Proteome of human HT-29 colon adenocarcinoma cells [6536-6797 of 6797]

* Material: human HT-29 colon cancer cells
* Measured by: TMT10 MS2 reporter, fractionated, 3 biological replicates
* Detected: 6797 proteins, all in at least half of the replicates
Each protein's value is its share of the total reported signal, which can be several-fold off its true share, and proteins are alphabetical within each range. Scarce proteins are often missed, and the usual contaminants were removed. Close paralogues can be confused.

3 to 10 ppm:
Tyrosine-protein kinase ABL2 (ABL2) [P42684]; Afamin (AFM) [P43652]; 1-acyl-sn-glycerol-3-phosphate acyltransferase delta (AGPAT4) [Q9NRZ5]; Dolichyl pyrophosphate Man9GlcNAc2 alpha-1,3-glucosyltransferase (ALG6) [Q9Y672]; Nucleic acid dioxygenase ALKBH1 (ALKBH1) [Q13686]; Alpha-ketoglutarate-dependent dioxygenase alkB homolog 7, mitochondrial (ALKBH7) [Q9BT30]; Serine/threonine-protein phosphatase 6 regulatory ankyrin repeat subunit B (ANKRD44) [Q8N8A2]; Anthrax toxin receptor 1 (ANTXR1) [Q9H6X2]; Amyloid beta precursor protein binding family B member 2 (APBB2) [Q92870]; ADP-ribosylation factor-like protein 5B (ARL5B/ARL5A) [Q96KC2]; Armadillo repeat-containing protein 5 (ARMC5) [Q96C12]; Protein PTHB1 (BBS9) [Q3SYG4]; B-cell CLL/lymphoma 7 protein family member C (BCL7C) [Q8WUZ0]; Biogenesis of lysosome-related organelles complex 1 subunit 3 (BLOC1S3) [Q6QNY0]; Bromodomain and WD repeat-containing protein 3 (BRWD3) [Q6RI45]; Coiled-coil domain-containing protein 102A (CCDC102A) [Q96A19]; Coiled-coil domain-containing protein 8 (CCDC8) [Q9H0W5]; Coiled-coil domain-containing protein 80 (CCDC80) [Q76M96]; Cyclin-L1 (CCNL1) [Q9UK58]; Cyclin-L2 (CCNL2) [Q96S94]; Cyclin-Y-like protein 1 (CCNYL1) [Q8N7R7]; CD109 antigen (CD109) [Q6YHK3]; Tumor necrosis factor receptor superfamily member 5 (CD40) [P25942]; M-phase inducer phosphatase 3 (CDC25C) [P30307]; Liver carboxylesterase 1 (CES1) [P23141].
Chromosome transmission fidelity protein 8 homolog (CHTF8) [P0CG13]; Protein CLEC16A (CLEC16A) [Q2KHT3]; Tetranectin (CLEC3B) [P05452]; Cx9C motif-containing protein 4 (CMC4) [P56277]; Collagen alpha-2(VI) chain (COL6A2) [P12110]; Cytochrome c oxidase copper chaperone (COX17) [Q14061]; Copine-2 (CPNE2) [Q96FN4]; Cryptochrome-1 (CRY1) [Q16526]; CXXC-type zinc finger protein 5 (CXXC5) [Q7LFL8]; D-2-hydroxyglutarate dehydrogenase, mitochondrial (D2HGDH) [Q8N465]; DCN1-like protein 4 (DCUN1D4) [Q92564]; Triacylglycerol hydrolase DDHD2 (DDHD2) [O94830]; Differentially expressed in FDCP 8 homolog (DEF8) [Q6ZN54]; Disco-interacting protein 2 homolog C (DIP2C) [Q9Y2E4]; Dedicator of cytokinesis protein 5 (DOCK5) [Q9H7D0]; Cytoplasmic dynein 2 light intermediate chain 1 (DYNC2LI1) [Q8TCX1]; Elongator complex protein 6 (ELP6) [Q0PNE2]; Receptor tyrosine-protein kinase erbB-4 (ERBB4) [Q15303]; Protein C-ets-1 (ETS1) [P14921]; EVI5-like protein (EVI5L) [Q96CN4]; Protein FAM241B (FAM241B) [Q96D05]; F-box/LRR-repeat protein 15 (FBXL15) [Q9H469]; Protein farnesyltransferase subunit beta (FNTB) [P49356]; GDP-fucose protein O-fucosyltransferase 4 (FUT11) [Q495W5]; GAS2-like protein 1 (GAS2L1) [Q99501].
Lysophospholipase D GDPD1 (GDPD1) [Q8N9F7]; Glutathione hydrolase 7 (GGT7) [Q9UJ14]; Guanine nucleotide-binding protein G(I)/G(S)/G(O) subunit gamma-10 (GNG10) [P50151]; Intraflagellar transport protein 22 homolog (IFT22) [Q9H7X7]; Intraflagellar transport protein 70A (IFT70A) [Q86WT1]; Insulin-like growth factor-binding protein 4 (IGFBP4) [P22692]; Junctional cadherin 5-associated protein (JCAD) [Q9P266]; Histone acetyltransferase KAT6B (KAT6B) [A0A3B3IUA4]; Katanin p60 ATPase-containing subunit A-like 1 (KATNAL1) [Q9BW62]; Uncharacterized protein KIAA0513 (KIAA0513) [O60268]; E3 SUMO-protein ligase KIAA1586 (KIAA1586) [Q9HCI6]; Kelch domain-containing protein 10 (KLHDC10) [Q6PID8]; Kelch-like protein 21 (KLHL21) [Q9UJP4]; Inactive histone-lysine N-methyltransferase 2E (KMT2E) [Q8IZD2]; Leptin receptor overlapping transcript-like 1 (LEPROTL1) [O95214]; Galectin-related protein (LGALSL) [Q3ZCW2]; Phospholysine phosphohistidine inorganic pyrophosphate phosphatase (LHPP) [Q9H008]; U6 snRNA-associated Sm-like protein LSm3 (LSM3) [P62310]; Mitogen-activated protein kinase kinase kinase kinase 2 (MAP4K2) [Q12851]; E3 ubiquitin-protein ligase MARCHF7 (MARCHF7) [Q9H992]; Microtubule-associated serine/threonine-protein kinase 2 (MAST2) [Q6P0Q8]; Mediator of RNA polymerase II transcription subunit 26 (MED26) [O95402]; Mediator of RNA polymerase II transcription subunit 7 (MED7) [O43513]; Mitochondrial inner membrane protein Mpv17 (MPV17) [P39210]; N-acylethanolamine-hydrolyzing acid amidase (NAAA) [Q02083].
NAD kinase (NADK) [O95544]; Protein NDRG1 (NDRG1) [Q92597]; Protein NipSnap homolog 3A (NIPSNAP3A/NIPSNAP3B) [Q9UFN0]; GATOR1 complex protein NPRL3 (NPRL3) [Q12980]; Cytosolic Fe-S cluster assembly factor NUBP2 (NUBP2) [Q9Y5Y2]; PPP2R1A-PPP2R2A-interacting phosphatase regulator 1 (PABIR1) [Q96E09]; Poly(rC)-binding protein 4 (PCBP4) [P57723]; Protocadherin gamma-B5 (PCDHGB5) [Q9Y5G0]; E3 ubiquitin-protein ligase pellino homolog 1 (PELI1) [Q96FA3]; Phagosome assembly factor 1 (PHAF1) [Q9BSU1]; Phosphorylase b kinase regulatory subunit alpha, liver isoform (PHKA2) [P46019]; Phosphatidylinositol N-acetylglucosaminyltransferase subunit Q (PIGQ) [Q9BRB3]; Pleckstrin homology domain-containing family G member 2 (PLEKHG2) [Q9H7P9]; Serine/threonine-protein kinase PLK4 (PLK4) [O00444]; Probable thioesterase PNKD (PNKD) [Q8N490]; Protection of telomeres protein 1 (POT1) [Q9NUX5]; Protein phosphatase 1 regulatory subunit 17 (PPP1R17) [O96001]; PR domain-containing protein 11 (PRDM11) [Q9NQV5]; Pentatricopeptide repeat-containing protein 2, mitochondrial (PTCD2) [Q8WV60]; R3H domain-containing protein 4 (R3HDM4) [Q96D70]; RING finger protein 141 (RNF141) [Q8WVD5]; RING finger protein 145 (RNF145) [Q96MT1]; E3 ubiquitin-protein ligase RNF8 (RNF8) [O76064]; Protein S100-A9 (S100A9) [P06702]; Sal-like protein 3 (SALL3) [Q9BXA9].
Protein Smaug homolog 1 (SAMD4A) [Q9UPU9]; Selenoprotein N (SELENON) [Q9NZV5]; Small EDRK-rich factor 1 (SERF1A) [O75920]; Beta-sarcoglycan (SGCB) [Q16585]; Shiftless antiviral inhibitor of ribosomal frameshifting protein (SHFL) [Q9NUL5]; Solute carrier family 15 member 4 (SLC15A4) [Q8N697]; Proton-coupled zinc antiporter SLC30A5 (SLC30A5) [Q8TAD4]; High affinity copper uptake protein 1 (SLC31A1) [O15431]; SPARC-related modular calcium-binding protein 1 (SMOC1) [Q9H4F8]; Alpha-1-syntrophin (SNTA1) [Q13424]; Sorting nexin-16 (SNX16) [P57768]; Spermatogenesis-associated protein 2 (SPATA2) [Q9UM82]; Protein spire homolog 1 (SPIRE1) [Q08AE8]; Protein phosphatase Slingshot homolog 1 (SSH1) [Q8WYL5]; SUN domain-containing protein 2 (SUN2) [Q9UH99]; Transgelin-3 (TAGLN3) [Q9UI15]; Tapasin (TAPBP) [O15533]; Transcription factor 4 (TCF4) [P15884]; Tectonin beta-propeller repeat-containing protein 2 (TECPR2) [O15040]; TLE family member 5 (TLE5) [Q08117]; Mechanosensitive cation channel TMEM63A (TMEM63A) [O94886]; Tumor necrosis factor receptor superfamily member 10D (TNFRSF10D) [Q9UBN6]; Mitochondrial import receptor subunit TOM6 homolog (TOMM6) [Q96B49]; DNA topoisomerase 3-alpha (TOP3A) [Q13472]; Tripeptidyl-peptidase 1 (TPP1) [O14773].
TNF receptor-associated factor 4 (TRAF4) [Q9BUZ4]; E3 ubiquitin-protein ligase TRIM35 (TRIM35) [Q9UPQ4]; Tubby-related protein 3 (TULP3) [O75386]; Thioredoxin domain-containing protein 15 (TXNDC15) [Q96J42]; Thymidine phosphorylase (TYMP) [P19971]; UbiA prenyltransferase domain-containing protein 1 (UBIAD1) [Q9Y5Z9]; UDP-glucuronosyltransferase 1A10 (UGT1A10) [Q9HAW8]; UBAP1-MVB12-associated (UMA)-domain containing protein 1 (UMAD1) [C9J7I0]; Uracil phosphoribosyltransferase homolog (UPRT) [Q96BW1]; Tubulinyl-Tyr carboxypeptidase 2 (VASH2) [Q86V25]; Neurosecretory protein VGF (VGF) [O15240]; V-type immunoglobulin domain-containing suppressor of T-cell activation (VSIR) [Q9H7M9]; WASH complex subunit 3 (WASHC3) [Q9Y3C0]; WD repeat and FYVE domain-containing protein 3 (WDFY3) [Q8IZQ1]; WD repeat-containing protein 19 (WDR19) [Q8NEZ3]; Protein YIF1B (YIF1B) [Q5BJH7]; Probable splicing factor YJU2B (YJU2B) [P13994]; Zinc finger and BTB domain-containing protein 38 (ZBTB38) [Q8NAP3]; Zinc finger matrin-type protein 5 (ZMAT5) [Q9UDW3]; Zinc finger protein 3 (ZNF3) [P17036]; Zinc finger protein 672 (ZNF672) [Q499Z4]; Zinc finger protein 808 (ZNF808) [Q8N4W9].

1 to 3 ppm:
Peroxisomal acyl-coenzyme A oxidase 3 (ACOX3) [O15254]; A-kinase anchor protein 11 (AKAP11) [Q9UKA4]; Akirin-1 (AKIRIN1/AKIRIN2) [Q9H9L7]; Protein angel homolog 2 (ANGEL2) [Q5VTE6]; Ankyrin repeat domain-containing protein 49 (ANKRD49) [Q8WVL7]; AP-5 complex subunit beta-1 (AP5B1) [Q2VPB7]; Amyloid beta precursor protein binding family B member 1 (APBB1) [O00213]; Rho GTPase-activating protein 39 (ARHGAP39) [Q9C0H5]; Ataxin-7-like protein 2 (ATXN7L2) [Q5T6C5]; Uncharacterized protein C1orf50 (C1orf50) [Q9BV19]; Uncharacterized protein C3orf38 (C3orf38) [Q5JPI3]; Caspase activity and apoptosis inhibitor 1 (CAAP1) [Q9H8G2]; Voltage-dependent calcium channel subunit alpha-2/delta-1 (CACNA2D1) [P54289]; Caveolae-associated protein 3 (CAVIN3) [Q969G5]; CD81 antigen (CD81) [P60033].
Phosphatidate cytidylyltransferase 2 (CDS2) [O95674]; Centrosomal protein of 152 kDa (CEP152) [O94986]; Centrosomal protein of 63 kDa (CEP63) [Q96MT8]; Inactive glycosyltransferase 25 family member 3 (CERCAM) [Q5T4B2]; Centlein (CNTLN) [Q9NXG0]; ATP-dependent DNA helicase DDX11 (DDX11) [Q96FC9]; Histone-lysine N-methyltransferase, H3 lysine-79 specific (DOT1L) [Q8TEK3]; Probable E3 ubiquitin-protein ligase DTX2 (DTX2) [Q86UW9]; Dynein light chain 2, cytoplasmic (DYNLL2) [Q96FJ2]; EEIG family member 2 (EEIG2) [Q5T8I3]; Eukaryotic translation initiation factor 3 subunit C-like protein (EIF3CL) [B5ME19]; Eukaryotic translation initiation factor 4E type 3 (EIF4E3) [Q8N5X7]; Eukaryotic translation initiation factor 4E-binding protein 1 (EIF4EBP1) [Q13541]; Eukaryotic translation initiation factor 4E-binding protein 2 (EIF4EBP2) [Q13542]; Ephrin type-A receptor 4 (EPHA4) [P54764].
ETS translocation variant 3 (ETV3) [P41162]; FERM domain-containing protein 6 (FRMD6) [Q96NE9]; Non-lysosomal glucosylceramidase (GBA2) [Q9HCG7]; Grancalcin (GCA) [P28676]; GDP-D-glucose phosphorylase 1 (GDPGP1) [Q6ZNW5]; Golgi pH regulator B (GPR89B/GPR89A) [P0CG08]; ATP synthase peripheral stalk subunit OSCP, mitochondrial (H7C0C1); Serine/threonine-protein kinase haspin (HASPIN) [Q8TF76]; Histone deacetylase 3 (HDAC3) [O15379]; Indoleamine 2,3-dioxygenase 1 (IDO1) [P14902]; Protein IMPACT (IMPACT) [Q9P2X3]; Insulin receptor substrate 2 (IRS2) [Q9Y4H2]; Inositol 1,4,5-trisphosphate-gated calcium channel ITPR1 (ITPR1) [Q14643]; Kelch repeat and BTB domain-containing protein 7 (KBTBD7) [Q8WVZ9]; Lysine-specific demethylase 4B (KDM4B) [O94953].
Kin of IRRE-like protein 1 (KIRREL1) [Q96J84]; Lumican (LUM) [P51884]; LysM and putative peptidoglycan-binding domain-containing protein 1 (LYSMD1) [Q96S90]; Melanotransferrin (MELTF) [P08582]; RNA-binding E3 ubiquitin-protein ligase MEX3C (MEX3C) [Q5U5Q3]; MIT domain-containing protein 1 (MITD1) [Q8WV92]; Protein AF1q (MLLT11) [Q13015]; Methionine-R-sulfoxide reductase B2, mitochondrial (MSRB2) [Q9Y3D2]; Mevalonate kinase (MVK) [Q03426]; Alpha-N-acetylglucosaminidase (NAGLU) [P54802]; N-acylneuraminate-9-phosphatase (NANP) [Q8TBE9]; Neuropilin-2 (NRP2) [O60462]; Protein FAN (NSMAF) [Q92636]; Partitioning defective 6 homolog gamma (PARD6G) [Q9BYG4]; Membrane-associated phosphatidylinositol transfer protein 1 (PITPNM1) [O00562].
Phosphomannomutase 1 (PMM1) [Q92871]; Protein O-linked-mannose beta-1,2-N-acetylglucosaminyltransferase 1 (POMGNT1) [Q8WZA1]; Serine/threonine-protein phosphatase 2A regulatory subunit B'' subunit alpha (PPP2R3A) [Q06190]; Proteasome assembly chaperone 3 (PSMG3) [Q9BT73]; Rab11 family-interacting protein 2 (RAB11FIP2) [Q7L804]; Ras-specific guanine nucleotide-releasing factor RalGPS2 (RALGPS2) [Q86X27]; Reticulophagy regulator 2 (RETREG2) [Q8NC44]; E3 ubiquitin-protein transferase RMND5B (RMND5B) [Q96G75]; E3 ubiquitin-protein ligase RNF170 (RNF170) [Q96K19]; Protein rogdi homolog (ROGDI) [Q9GZN7]; Ribosomal protein S6 kinase delta-1 (RPS6KC1) [Q96S38]; Selenoprotein M (SELENOM) [Q8WWX9]; Sentrin-specific protease 2 (SENP2) [Q9HC62]; Sodium/hydrogen exchanger 6 (SLC9A6) [Q92581]; Sorting nexin-11 (SNX11) [Q9Y5W9].
Protein spinster homolog 1 (SPNS1) [Q9H2V7]; Beta-galactoside alpha-2,6-sialyltransferase 1 (ST6GAL1) [P15907]; Stanniocalcin-2 (STC2) [O76061]; Serine/threonine-protein kinase 11-interacting protein (STK11IP) [Q8N1F8]; Serine/threonine/tyrosine-interacting protein (STYX) [Q8WUJ0]; Suppressor of fused homolog (SUFU) [Q9UMX1]; TBC1 domain family member 23 (TBC1D23) [Q9NUY8]; F-box-like/WD repeat-containing protein TBL1X (TBL1X) [O60907]; Transcription elongation factor A protein-like 2 (TCEAL2) [Q9H3H9]; Tubulin epsilon and delta complex protein 1 (TEDC1) [Q86SX3]; Protein TMED8 (TMED8) [Q6PL24]; Transmembrane protein 256 (TMEM256) [Q8N2U0]; Mechanosensitive cation channel TMEM63B (TMEM63B) [Q5T3F8]; Transmembrane protein 9B (TMEM9B) [Q9NQ34]; Trophinin (TRO) [Q12816].
Dolichyl-diphosphooligosaccharide--protein glycosyltransferase subunit TUSC3 (TUSC3) [Q13454]; UDP-glucose:glycoprotein glucosyltransferase 2 (UGGT2) [Q9NYU1]; WD repeat domain phosphoinositide-interacting protein 4 (WDR45) [Q9Y484]; Tail-anchored protein insertion receptor WRB (WRB) [A0A096LNT6]; YY1-associated factor 2 (YAF2) [Q8IY57]; Zinc finger and BTB domain-containing protein 43 (ZBTB43) [O43298]; Zinc finger protein 131 (ZNF131) [P52739].

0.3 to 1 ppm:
Acyl-coenzyme A thioesterase 8 (ACOT8) [O14734]; Rho guanine nucleotide exchange factor 17 (ARHGEF17) [Q96PE2]; Arf-GAP with SH3 domain, ANK repeat and PH domain-containing protein 3 (ASAP3) [Q8TDY4]; Bridge-like lipid transfer protein family member 1 (BLTP1) [Q2LD37]; Transcription factor IIIB 90 kDa subunit (BRF1) [Q92994]; G1/S-specific cyclin-D1 (CCND1) [P24385]; Cyclic AMP-responsive element-binding protein 1 (CREB1) [P16220]; Intraflagellar transport protein 43 homolog (IFT43) [Q96FT9]; Repressor of RNA polymerase III transcription MAF1 homolog (MAF1) [Q9H063]; MARVEL domain-containing protein 3 (MARVELD3) [Q96A59]; NF-kappa-B inhibitor alpha (NFKBIA) [P25963]; Nuclear transcription factor Y subunit alpha (NFYA) [P23511]; Phospholipid phosphatase 3 (PLPP3) [O14495]; DNA repair protein RAD51 homolog 4 (RAD51D) [O75771]; Osteopontin (SPP1) [P10451].
Transmembrane protein 120B (TMEM120B) [A0PK00]; Tubulin--tyrosine ligase (TTL) [Q8NG68]; Ubiquitin carboxyl-terminal hydrolase 12 (USP12) [O75317].